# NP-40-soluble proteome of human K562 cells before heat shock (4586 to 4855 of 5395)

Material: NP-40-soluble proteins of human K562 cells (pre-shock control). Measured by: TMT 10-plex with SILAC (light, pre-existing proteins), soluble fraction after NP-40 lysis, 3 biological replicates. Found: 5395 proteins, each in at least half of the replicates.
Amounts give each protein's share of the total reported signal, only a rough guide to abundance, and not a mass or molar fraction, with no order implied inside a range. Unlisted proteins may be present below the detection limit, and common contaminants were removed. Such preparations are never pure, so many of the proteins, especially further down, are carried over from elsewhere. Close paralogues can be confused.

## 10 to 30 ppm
{"gene": "AAMDC", "description": "Mth938 domain-containing protein", "usual location": ""}
{"gene": "ABCC5", "description": "ATP-binding cassette sub-family C member 5", "usual location": "basolateral cell membrane and Golgi"}
{"gene": "ACBD5", "description": "Acyl-CoA-binding domain-containing protein 5", "usual location": ""}
{"gene": "ACTR5", "description": "Actin-related protein 5", "usual location": "nucleus and cytoplasm"}
{"gene": "ADAM15", "description": "Disintegrin and metalloproteinase domain-containing protein 15", "usual location": "endomembrane system and cell junction"}
{"gene": "ADAT2", "description": "tRNA-specific adenosine deaminase 2", "usual location": ""}
{"gene": "AFTPH", "description": "Aftiphilin", "usual location": "cytoplasm and perinuclear region"}
{"gene": "ALG6", "description": "Dolichyl pyrophosphate Man9GlcNAc2 alpha-1,3-glucosyltransferase", "usual location": ""}
{"gene": "ALG8", "description": "Probable dolichyl pyrophosphate Glc1Man9GlcNAc2 alpha-1,3-glucosyltransferase", "usual location": ""}
{"gene": "AMD1", "description": "S-adenosylmethionine decarboxylase proenzyme", "usual location": ""}
{"gene": "AMDHD2", "description": "N-acetylglucosamine-6-phosphate deacetylase", "usual location": ""}
{"gene": "ANK3", "description": "Ankyrin-3", "usual location": "cytoplasm and cytoskeleton"}
{"gene": "ANKRD13A", "description": "Ankyrin repeat domain-containing protein 13A", "usual location": "cell membrane and late endosome"}
{"gene": "AP1S1", "description": "AP-1 complex subunit sigma-1A", "usual location": "Golgi and cytoplasmic vesicle membrane"}
{"gene": "AP4S1", "description": "AP-4 complex subunit sigma-1", "usual location": ""}
{"gene": "AP5Z1", "description": "AP-5 complex subunit zeta-1", "usual location": "cytoplasm and nucleus"}
{"gene": "APC", "description": "Adenomatous polyposis coli protein", "usual location": "cell junction and adherens junction"}
{"gene": "APOBEC3B", "description": "DNA dC->dU-editing enzyme APOBEC-3B", "usual location": ""}
{"gene": "ARHGAP12", "description": "Rho GTPase-activating protein 12", "usual location": ""}
{"gene": "ARHGEF6", "description": "Rho guanine nucleotide exchange factor 6", "usual location": "cell projection and lamellipodium"}
{"gene": "ARL6IP6", "description": "ADP-ribosylation factor-like protein 6-interacting protein 6", "usual location": "nucleus"}
{"gene": "ARMCX3", "description": "Armadillo repeat-containing X-linked protein 3", "usual location": "mitochondrion and cytoplasm"}
{"gene": "ARPC1A", "description": "Actin-related protein 2/3 complex subunit 1A", "usual location": ""}
{"gene": "ASAP1", "description": "Arf-GAP with SH3 domain, ANK repeat and PH domain-containing protein 1", "usual location": ""}
{"gene": "ATE1", "description": "Arginyl-tRNA--protein transferase 1", "usual location": ""}
{"gene": "ATP13A3", "description": "Polyamine-transporting ATPase 13A3", "usual location": "recycling endosome membrane and early endosome membrane"}
{"gene": "ATP6AP2", "description": "Renin receptor", "usual location": ""}
{"gene": "ATPAF2", "description": "ATP synthase mitochondrial F1 complex assembly factor 2", "usual location": "mitochondrion"}
{"gene": "ATXN3", "description": "Ataxin-3", "usual location": ""}
{"gene": "ATXN7L3B", "description": "Ataxin-7-like protein 3B", "usual location": "cytoplasm"}
{"gene": "AURKB", "description": "Aurora kinase B", "usual location": ""}
{"gene": "AXIN1", "description": "Axin-1", "usual location": "cytoplasm and nucleus"}
{"gene": "B4GAT1", "description": "Beta-1,4-glucuronyltransferase 1", "usual location": "Golgi"}
{"gene": "BAG1", "description": "BAG family molecular chaperone regulator 1", "usual location": ""}
{"gene": "BAG4", "description": "BAG family molecular chaperone regulator 4", "usual location": "cytoplasm"}
{"gene": "BCOR", "description": "BCL-6 corepressor", "usual location": ""}
{"gene": "BLOC1S4", "description": "Biogenesis of lysosome-related organelles complex 1 subunit 4", "usual location": "cytoplasm"}
{"gene": "C19ORF47", "description": "Chromosome 19 open reading frame 47", "usual location": ""}
{"gene": "CCDC127", "description": "Coiled-coil domain-containing protein 127", "usual location": ""}
{"gene": "CDK16", "description": "Cyclin-dependent kinase 16", "usual location": ""}
{"gene": "CDS2", "description": "Phosphatidate cytidylyltransferase 2", "usual location": "endoplasmic reticulum"}
{"gene": "CEP192", "description": "Centrosomal protein of 192 kDa", "usual location": ""}
{"gene": "CEP250", "description": "Centrosome-associated protein CEP250", "usual location": "cytoplasm and perinuclear region"}
{"gene": "CHCHD4", "description": "Mitochondrial intermembrane space import and assembly protein 40", "usual location": "mitochondrion"}
{"gene": "CIR1", "description": "Corepressor interacting with RBPJ 1", "usual location": "nucleus and cytoplasm"}
{"gene": "CNNM3", "description": "Metal transporter CNNM3", "usual location": "cell membrane"}
{"gene": "CNOT6L", "description": "CCR4-NOT transcription complex subunit 6-like", "usual location": ""}
{"gene": "CNOT7", "description": "CCR4-NOT transcription complex subunit 7", "usual location": "nucleus and cytoplasm"}
{"gene": "COL3A1", "description": "Collagen alpha-1(III) chain", "usual location": "secreted and extracellular space"}
{"gene": "COMMD6", "description": "COMM domain-containing protein 6", "usual location": ""}
{"gene": "COX17", "description": "Cytochrome c oxidase copper chaperone", "usual location": ""}
{"gene": "CRELD2", "description": "Protein disulfide isomerase CRELD2", "usual location": "endoplasmic reticulum"}
{"gene": "CSNK1E", "description": "Casein kinase I isoform epsilon", "usual location": ""}
{"gene": "D2HGDH", "description": "D-2-hydroxyglutarate dehydrogenase, mitochondrial", "usual location": ""}
{"gene": "DAGLB", "description": "Sn1-specific diacylglycerol lipase beta", "usual location": ""}
{"gene": "DHRS2", "description": "Dehydrogenase/reductase SDR family member 2, mitochondrial", "usual location": ""}
{"gene": "DHX35", "description": "Probable ATP-dependent RNA helicase DHX35", "usual location": ""}
{"gene": "DNAJC5", "description": "DnaJ homolog subfamily C member 5", "usual location": "cytoplasm and cytosol"}
{"gene": "DPH6", "description": "Diphthine--ammonia ligase", "usual location": ""}
{"gene": "DUSP3", "description": "Dual specificity protein phosphatase 3", "usual location": "nucleus and cytoplasm"}
{"gene": "DVL1", "description": "Segment polarity protein dishevelled homolog DVL-1", "usual location": "cell membrane and cytoplasm"}
{"gene": "EFEMP1", "description": "EGF-containing fibulin-like extracellular matrix protein 1", "usual location": ""}
{"gene": "EHHADH", "description": "Peroxisomal bifunctional enzyme", "usual location": "peroxisome"}
{"gene": "EIF1AD", "description": "Probable RNA-binding protein EIF1AD", "usual location": ""}
{"gene": "ELF1", "description": "ETS-related transcription factor Elf-1", "usual location": "nucleus"}
{"gene": "ELOVL1", "description": "Very long chain fatty acid elongase 1", "usual location": "endoplasmic reticulum"}
{"gene": "EMC4", "description": "ER membrane protein complex subunit 4", "usual location": ""}
{"gene": "EPT1", "description": "Ethanolaminephosphotransferase 1", "usual location": ""}
{"gene": "EXD2", "description": "Exonuclease 3'-5' domain-containing protein 2", "usual location": "mitochondrion and nucleus"}
{"gene": "F5H5P2", "description": "2-oxoisovalerate dehydrogenase subunit alpha", "usual location": ""}
{"gene": "FAAP100", "description": "Fanconi anemia core complex-associated protein 100", "usual location": "nucleus"}
{"gene": "FAM133B", "description": "Protein FAM133B", "usual location": ""}
{"gene": "FAM213B", "description": "Prostamide/prostaglandin F synthase", "usual location": ""}
{"gene": "FAM234A", "description": "Protein FAM234A", "usual location": "membrane"}
{"gene": "FAM32A", "description": "Protein FAM32A", "usual location": ""}
{"gene": "FAM65A", "description": "Protein FAM65A", "usual location": ""}
{"gene": "FAM78A", "description": "Protein FAM78A", "usual location": ""}
{"gene": "FBRS", "description": "Probable fibrosin-1", "usual location": ""}
{"gene": "FBXO28", "description": "F-box only protein 28", "usual location": "chromosome and centromere"}
{"gene": "FBXO5", "description": "F-box only protein 5", "usual location": "nucleus and cytoplasm"}
{"gene": "FNDC3A", "description": "Fibronectin type-III domain-containing protein 3A", "usual location": "Golgi"}
{"gene": "GAB1", "description": "GRB2-associated-binding protein 1", "usual location": ""}
{"gene": "GALC", "description": "Galactocerebrosidase", "usual location": ""}
{"gene": "GAR1", "description": "H/ACA ribonucleoprotein complex subunit 1", "usual location": "nucleus and nucleolus"}
{"gene": "GDPGP1", "description": "GDP-D-glucose phosphorylase 1", "usual location": ""}
{"gene": "GIGYF1", "description": "GRB10-interacting GYF protein 1", "usual location": ""}
{"gene": "GLUD2", "description": "Glutamate dehydrogenase 2, mitochondrial", "usual location": "mitochondrion"}
{"gene": "GMFB", "description": "Glia maturation factor beta", "usual location": ""}
{"gene": "GNL2", "description": "Nucleolar GTP-binding protein 2", "usual location": "nucleus and nucleolus"}
{"gene": "GNPNAT1", "description": "Glucosamine 6-phosphate N-acetyltransferase", "usual location": "Golgi and endosome membrane"}
{"gene": "GOLM2", "description": "Protein GOLM2", "usual location": "membrane"}
{"gene": "GOLT1B", "description": "Vesicle transport protein GOT1B", "usual location": ""}
{"gene": "GPATCH1", "description": "G patch domain-containing protein 1", "usual location": ""}
{"gene": "GPATCH4", "description": "G patch domain-containing protein 4", "usual location": ""}
{"gene": "GSTZ1", "description": "Maleylacetoacetate isomerase", "usual location": ""}
{"gene": "GTF2H4", "description": "General transcription factor IIH subunit 4", "usual location": "nucleus"}
{"gene": "HBQ1", "description": "Hemoglobin subunit theta-1", "usual location": ""}
{"gene": "HECTD4", "description": "Probable E3 ubiquitin-protein ligase HECTD4", "usual location": ""}
{"gene": "HMG20B", "description": "SWI/SNF-related matrix-associated actin-dependent regulator of chromatin subfamily E member 1-related", "usual location": "nucleus and chromosome"}
{"gene": "HRC", "description": "Sarcoplasmic reticulum histidine-rich calcium-binding protein", "usual location": ""}
{"gene": "HSD17B8", "description": "(3R)-3-hydroxyacyl-CoA dehydrogenase", "usual location": "mitochondrion"}
{"gene": "ICAM1", "description": "Intercellular adhesion molecule 1", "usual location": "membrane"}
{"gene": "IFRD1", "description": "Interferon-related developmental regulator 1", "usual location": ""}
{"gene": "INTS6L", "description": "Integrator complex subunit 6-like", "usual location": ""}
{"gene": "ISL2", "description": "Insulin gene enhancer protein ISL-2", "usual location": "nucleus"}
{"gene": "ITPK1", "description": "Inositol-tetrakisphosphate 1-kinase", "usual location": ""}
{"gene": "ITPR1", "description": "Inositol 1,4,5-trisphosphate-gated calcium channel ITPR1", "usual location": "endoplasmic reticulum and cytoplasmic vesicle"}
{"gene": "ITPR3", "description": "Inositol 1,4,5-trisphosphate-gated calcium channel ITPR3", "usual location": "endoplasmic reticulum and cytoplasmic vesicle"}
{"gene": "KANSL3", "description": "KAT8 regulatory NSL complex subunit 3", "usual location": "nucleus and mitochondrion"}
{"gene": "KAT5", "description": "Histone acetyltransferase KAT5", "usual location": "nucleus and chromosome"}
{"gene": "KBTBD8", "description": "Kelch repeat and BTB domain-containing protein 8", "usual location": "cytoplasm and cytoskeleton"}
{"gene": "KCTD10", "description": "BTB/POZ domain-containing adapter for CUL3-mediated RhoA degradation protein 3", "usual location": ""}
{"gene": "KCTD9", "description": "BTB/POZ domain-containing protein KCTD9", "usual location": ""}
{"gene": "KIF1C", "description": "Kinesin-like protein KIF1C", "usual location": "cytoplasm and cytoskeleton"}
{"gene": "KMT5A", "description": "N-lysine methyltransferase KMT5A", "usual location": ""}
{"gene": "LHPP", "description": "Phospholysine phosphohistidine inorganic pyrophosphate phosphatase", "usual location": ""}
{"gene": "MAN1A1", "description": "Mannosyl-oligosaccharide 1,2-alpha-mannosidase IA", "usual location": "Golgi"}
{"gene": "MAN2A2", "description": "Alpha-mannosidase 2x", "usual location": ""}
{"gene": "MAPK8", "description": "Mitogen-activated protein kinase 8", "usual location": "cytoplasm and nucleus"}
{"gene": "MASTL", "description": "Serine/threonine-protein kinase greatwall", "usual location": "cytoplasm and cytoskeleton"}
{"gene": "MBD1", "description": "Methyl-CpG-binding domain protein 1", "usual location": ""}
{"gene": "MBD2", "description": "Methyl-CpG-binding domain protein 2", "usual location": "nucleus and chromosome"}
{"gene": "MEAF6", "description": "Chromatin modification-related protein MEAF6", "usual location": "nucleus and nucleolus"}
{"gene": "MED18", "description": "Mediator of RNA polymerase II transcription subunit 18", "usual location": "nucleus"}
{"gene": "MFF", "description": "Mitochondrial fission factor", "usual location": "mitochondrion and peroxisome"}
{"gene": "MFGE8", "description": "Lactadherin", "usual location": "membrane and secreted"}
{"gene": "MGAT1", "description": "Alpha-1,3-mannosyl-glycoprotein 2-beta-N-acetylglucosaminyltransferase", "usual location": "Golgi and cytoplasm"}
{"gene": "MIB1", "description": "E3 ubiquitin-protein ligase MIB1", "usual location": "cytoplasm and cytoskeleton"}
{"gene": "MICU2", "description": "Calcium uptake protein 2, mitochondrial", "usual location": "mitochondrion"}
{"gene": "MKNK1", "description": "MAP kinase-interacting serine/threonine-protein kinase 1", "usual location": "cytoplasm and nucleus"}
{"gene": "MMS22L", "description": "Protein MMS22-like", "usual location": ""}
{"gene": "MOCOS", "description": "Molybdenum cofactor sulfurase", "usual location": ""}
{"gene": "MOCS3", "description": "Adenylyltransferase and sulfurtransferase MOCS3", "usual location": "cytoplasm and cytosol"}
{"gene": "MPHOSPH6", "description": "M-phase phosphoprotein 6", "usual location": ""}
{"gene": "MPRIP", "description": "Myosin phosphatase Rho-interacting protein", "usual location": ""}
{"gene": "MPZL1", "description": "Myelin protein zero-like protein 1", "usual location": "membrane"}
{"gene": "MRC2", "description": "C-type mannose receptor 2", "usual location": ""}
{"gene": "MRGBP", "description": "MRG/MORF4L-binding protein", "usual location": "nucleus"}
{"gene": "MRPS14", "description": "Small ribosomal subunit protein uS14m", "usual location": "mitochondrion"}
{"gene": "MTFP1", "description": "Mitochondrial fission process protein 1", "usual location": "mitochondrion"}
{"gene": "N4BP1", "description": "NEDD4-binding protein 1", "usual location": "cytoplasm and cytosol"}
{"gene": "NAA30", "description": "N-alpha-acetyltransferase 30", "usual location": "cytoplasm and nucleus"}
{"gene": "NAA35", "description": "N-alpha-acetyltransferase 35, NatC auxiliary subunit", "usual location": "cytoplasm"}
{"gene": "NAA40", "description": "N-alpha-acetyltransferase 40", "usual location": "cytoplasm and nucleus"}
{"gene": "NADK", "description": "NAD kinase", "usual location": ""}
{"gene": "NDE1", "description": "Nuclear distribution protein nudE homolog 1", "usual location": "cytoplasm and cytoskeleton"}
{"gene": "NDUFAF5", "description": "HCG1811060, isoform CRA_c", "usual location": ""}
{"gene": "NDUFS5", "description": "NADH dehydrogenase [ubiquinone] iron-sulfur protein 5", "usual location": "mitochondrion"}
{"gene": "NEK1", "description": "Serine/threonine-protein kinase Nek1", "usual location": "nucleus and cytoplasm"}
{"gene": "NEU1", "description": "Sialidase-1", "usual location": "lysosome and cell membrane"}
{"gene": "NFIA", "description": "Nuclear factor 1", "usual location": ""}
{"gene": "NFRKB", "description": "Nuclear factor related to kappa-B-binding protein", "usual location": "nucleus"}
{"gene": "NFX1", "description": "Transcriptional repressor NF-X1", "usual location": "nucleus"}
{"gene": "NHP2", "description": "H/ACA ribonucleoprotein complex subunit 2", "usual location": "nucleus and nucleolus"}
{"gene": "NOP53", "description": "Ribosome biogenesis protein NOP53", "usual location": "nucleus and nucleolus"}
{"gene": "NPAT", "description": "Protein NPAT", "usual location": "nucleus and cajal body"}
{"gene": "NPC2", "description": "Epididymal secretory protein E1", "usual location": ""}
{"gene": "NPL", "description": "N-acetylneuraminate lyase", "usual location": ""}
{"gene": "NR2C2AP", "description": "Nuclear receptor 2C2-associated protein", "usual location": "nucleus"}
{"gene": "NR2F6", "description": "Nuclear receptor subfamily 2 group F member 6", "usual location": "nucleus"}
{"gene": "NRF1", "description": "Nuclear respiratory factor 1", "usual location": ""}
{"gene": "NSD3", "description": "Histone-lysine N-methyltransferase NSD3", "usual location": "nucleus and chromosome"}
{"gene": "NSL1", "description": "Kinetochore-associated protein NSL1 homolog", "usual location": "nucleus and chromosome"}
{"gene": "OCRL", "description": "Inositol polyphosphate 5-phosphatase OCRL", "usual location": "cytoplasmic vesicle and phagosome membrane"}
{"gene": "PEX11B", "description": "Peroxisomal membrane protein 11B", "usual location": ""}
{"gene": "PGM2L1", "description": "Glucose 1,6-bisphosphate synthase", "usual location": "cytoplasm and cytosol"}
{"gene": "PGPEP1", "description": "Pyroglutamyl-peptidase 1", "usual location": "cytoplasm"}
{"gene": "PHF19", "description": "PHD finger protein 19", "usual location": "nucleus"}
{"gene": "PHF20L1", "description": "PHD finger protein 20-like protein 1", "usual location": ""}
{"gene": "PICK1", "description": "PRKCA-binding protein", "usual location": "cytoplasm and perinuclear region"}
{"gene": "PIK3CD", "description": "Phosphatidylinositol 4,5-bisphosphate 3-kinase catalytic subunit delta isoform", "usual location": ""}
{"gene": "PIKFYVE", "description": "1-phosphatidylinositol 3-phosphate 5-kinase", "usual location": "endosome membrane and early endosome membrane"}
{"gene": "PLCL1", "description": "Phosphoinositide phospholipase C", "usual location": ""}
{"gene": "PLEKHO2", "description": "Pleckstrin homology domain-containing family O member 2", "usual location": ""}
{"gene": "PMS2", "description": "Mismatch repair endonuclease PMS2", "usual location": ""}
{"gene": "PNPLA6", "description": "Patatin-like phospholipase domain-containing protein 6", "usual location": "endoplasmic reticulum"}
{"gene": "POLR2D", "description": "DNA-directed RNA polymerase II subunit RPB4", "usual location": "nucleus"}
{"gene": "POLR3F", "description": "DNA-directed RNA polymerase III subunit RPC6", "usual location": "nucleus"}
{"gene": "POSTN", "description": "Periostin", "usual location": "Golgi and secreted"}
{"gene": "PPP1R11", "description": "E3 ubiquitin-protein ligase PPP1R11", "usual location": ""}
{"gene": "PPP3CB", "description": "Serine/threonine-protein phosphatase 2B catalytic subunit beta isoform", "usual location": "cytoplasm"}
{"gene": "PPP3R1", "description": "Calcineurin subunit B type 1", "usual location": ""}
{"gene": "PSAP", "description": "Prosaposin", "usual location": ""}
{"gene": "PSD4", "description": "PH and SEC7 domain-containing protein 4", "usual location": "cell membrane and cell projection"}
{"gene": "QSER1", "description": "Glutamine and serine-rich protein 1", "usual location": "chromosome"}
{"gene": "RAD9A", "description": "Cell cycle checkpoint control protein RAD9A", "usual location": ""}
{"gene": "RALGAPA1", "description": "Ral GTPase-activating protein subunit alpha-1", "usual location": "cytoplasm and nucleus"}
{"gene": "RAP1GAP", "description": "Rap1 GTPase-activating protein 1", "usual location": ""}
{"gene": "RC3H1", "description": "Roquin-1", "usual location": "cytoplasm and p-body"}
{"gene": "RCCD1", "description": "RCC1 domain-containing protein 1", "usual location": "chromosome"}
{"gene": "RCE1", "description": "CAAX prenyl protease 2", "usual location": ""}
{"gene": "RETREG3", "description": "Reticulophagy regulator 3", "usual location": "endoplasmic reticulum"}
{"gene": "REXO1", "description": "RNA exonuclease 1 homolog", "usual location": "nucleus"}
{"gene": "RP2", "description": "Protein XRP2", "usual location": "cell membrane and cell projection"}
{"gene": "RTN2", "description": "Reticulon", "usual location": ""}
{"gene": "RWDD4", "description": "RWD domain-containing protein 4", "usual location": ""}
{"gene": "RXRA", "description": "Retinoic acid receptor RXR-alpha", "usual location": "nucleus and cytoplasm"}
{"gene": "SEPSECS", "description": "O-phosphoseryl-tRNA(Sec) selenium transferase", "usual location": "cytoplasm"}
{"gene": "SETMAR", "description": "Histone-lysine N-methyltransferase SETMAR", "usual location": "nucleus and chromosome"}
{"gene": "SH3BP5", "description": "SH3 domain-binding protein 5", "usual location": "cytoplasmic vesicle membrane and mitochondrion"}
{"gene": "SIRT6", "description": "NAD-dependent protein deacetylase sirtuin-6", "usual location": ""}
{"gene": "SLC12A4", "description": "Solute carrier family 12 member 4", "usual location": "cell membrane"}
{"gene": "SLC25A32", "description": "Solute carrier family 25 member 32", "usual location": "mitochondrion"}
{"gene": "SLC29A2", "description": "Equilibrative nucleoside transporter 2", "usual location": "apical cell membrane and basolateral cell membrane"}
{"gene": "SLC35A1", "description": "CMP-sialic acid transporter", "usual location": "Golgi"}
{"gene": "SLC39A11", "description": "Zinc transporter ZIP11", "usual location": ""}
{"gene": "SLC7A6OS", "description": "Probable RNA polymerase II nuclear localization protein SLC7A6OS", "usual location": ""}
{"gene": "SMAD2", "description": "Mothers against decapentaplegic homolog", "usual location": ""}
{"gene": "SNX11", "description": "Sorting nexin-11", "usual location": "cell membrane and endosome"}
{"gene": "SPARC", "description": "SPARC", "usual location": ""}
{"gene": "SPG7", "description": "Mitochondrial inner membrane m-AAA protease component paraplegin", "usual location": "mitochondrion"}
{"gene": "SPPL2B", "description": "Signal peptide peptidase-like 2B", "usual location": ""}
{"gene": "STK10", "description": "Serine/threonine-protein kinase 10", "usual location": "cell membrane"}
{"gene": "STK11IP", "description": "Serine/threonine-protein kinase 11-interacting protein", "usual location": "cytoplasm"}
{"gene": "STRIP2", "description": "Striatin-interacting protein 2", "usual location": "cytoplasm"}
{"gene": "SUN1", "description": "SUN domain-containing protein 1", "usual location": ""}
{"gene": "SVIP", "description": "Small VCP/p97-interacting protein", "usual location": "membrane and smooth endoplasmic reticulum membrane"}
{"gene": "TADA1", "description": "Transcriptional adapter 1", "usual location": "nucleus"}
{"gene": "TAF1", "description": "Transcription initiation factor TFIID subunit 1", "usual location": "nucleus"}
{"gene": "TANGO2", "description": "Transport and Golgi organization protein 2 homolog", "usual location": ""}
{"gene": "TAOK1", "description": "Serine/threonine-protein kinase TAO1", "usual location": "cytoplasm"}
{"gene": "TAOK2", "description": "Serine/threonine-protein kinase TAO2", "usual location": "cytoplasmic vesicle membrane and cytoplasm"}
{"gene": "TDRD3", "description": "Tudor domain-containing protein 3", "usual location": "cytoplasm and nucleus"}
{"gene": "THG1L", "description": "Probable tRNA(His) guanylyltransferase", "usual location": "cytoplasm and mitochondrion"}
{"gene": "TIMM10", "description": "Mitochondrial import inner membrane translocase subunit Tim10", "usual location": "mitochondrion"}
{"gene": "TIPIN", "description": "TIMELESS-interacting protein", "usual location": "cytoplasm and nucleus"}
{"gene": "TLCD4", "description": "TLC domain-containing protein 4", "usual location": "membrane"}
{"gene": "TMEM237", "description": "Transmembrane protein 237", "usual location": ""}
{"gene": "TMEM38B", "description": "Transmembrane protein 38B, isoform CRA_b", "usual location": ""}
{"gene": "TMEM68", "description": "Transmembrane protein 68", "usual location": ""}
{"gene": "TMEM87B", "description": "Transmembrane protein 87B", "usual location": "Golgi"}
{"gene": "TMEM9", "description": "Transmembrane protein 9", "usual location": ""}
{"gene": "TMPPE", "description": "Transmembrane protein with metallophosphoesterase domain", "usual location": "membrane"}
{"gene": "TMTC3", "description": "Protein O-mannosyl-transferase TMTC3", "usual location": "membrane and endoplasmic reticulum"}
{"gene": "TOMM40L", "description": "Mitochondrial import receptor subunit TOM40B", "usual location": "mitochondrion"}
{"gene": "TPST2", "description": "Protein-tyrosine sulfotransferase 2", "usual location": ""}
{"gene": "TRAF6", "description": "TNF receptor-associated factor 6", "usual location": "cytoplasm and cell cortex"}
{"gene": "TRIM27", "description": "Zinc finger protein RFP", "usual location": "nucleus and cytoplasm"}
{"gene": "TRIM58", "description": "E3 ubiquitin-protein ligase TRIM58", "usual location": ""}
{"gene": "TRMT10A", "description": "tRNA methyltransferase 10 homolog A", "usual location": ""}
{"gene": "TRMT12", "description": "tRNA wybutosine-synthesizing protein 2 homolog", "usual location": ""}
{"gene": "TSC22D2", "description": "TSC22 domain family protein 2", "usual location": ""}
{"gene": "TSPAN14", "description": "Tetraspanin", "usual location": ""}
{"gene": "TSR3", "description": "18S rRNA aminocarboxypropyltransferase", "usual location": "cytoplasm"}
{"gene": "TTC19", "description": "Tetratricopeptide repeat protein 19, mitochondrial", "usual location": "mitochondrion"}
{"gene": "TTC9C", "description": "Tetratricopeptide repeat protein 9C", "usual location": ""}
{"gene": "TUBE1", "description": "Tubulin epsilon chain", "usual location": "cytoplasm and cytoskeleton"}
{"gene": "TYK2", "description": "Tyrosine-protein kinase", "usual location": ""}
{"gene": "UBAC2", "description": "Ubiquitin-associated domain-containing protein 2", "usual location": "endoplasmic reticulum"}
{"gene": "UBL7", "description": "Ubiquitin-like protein 7", "usual location": ""}
{"gene": "UBXN8", "description": "UBX domain-containing protein 8", "usual location": ""}
{"gene": "USP4", "description": "Ubiquitin carboxyl-terminal hydrolase 4", "usual location": "cytoplasm and nucleus"}
{"gene": "VIMP", "description": "Selenoprotein S", "usual location": ""}
{"gene": "VIPAS39", "description": "Spermatogenesis-defective protein 39 homolog", "usual location": ""}
{"gene": "VPS26B", "description": "Vacuolar protein sorting-associated protein 26B", "usual location": "cytoplasm and membrane"}
{"gene": "VPS28", "description": "Vacuolar protein sorting-associated protein 28 homolog", "usual location": ""}
{"gene": "WDR81", "description": "WD repeat-containing protein 81", "usual location": ""}
{"gene": "WDR83", "description": "WD repeat domain-containing protein 83", "usual location": ""}
{"gene": "WDR91", "description": "WD repeat-containing protein 91", "usual location": "early endosome membrane and late endosome membrane"}
{"gene": "WDTC1", "description": "WD and tetratricopeptide repeats protein 1", "usual location": ""}
{"gene": "YIPF6", "description": "Protein YIPF6", "usual location": "Golgi"}
{"gene": "ZC3H12A", "description": "Endoribonuclease ZC3H12A", "usual location": "nucleus and cytoplasm"}
{"gene": "ZCRB1", "description": "Zinc finger CCHC-type and RNA-binding motif-containing protein 1", "usual location": "nucleus and nucleoplasm"}
{"gene": "ZNF131", "description": "Zinc finger protein 131", "usual location": "nucleus"}
{"gene": "ZNF316", "description": "Zinc finger protein 316", "usual location": "nucleus"}
{"gene": "ZNF385A", "description": "Zinc finger protein 385A", "usual location": "cytoplasm and nucleus"}
{"gene": "ZNF579", "description": "Zinc finger protein 579", "usual location": "nucleus"}
{"gene": "ZNF768", "description": "Zinc finger protein 768", "usual location": ""}
{"gene": "ZNG1B", "description": "COBW domain-containing protein 2", "usual location": ""}
{"gene": "ZYG11B", "description": "Protein zyg-11 homolog B", "usual location": ""}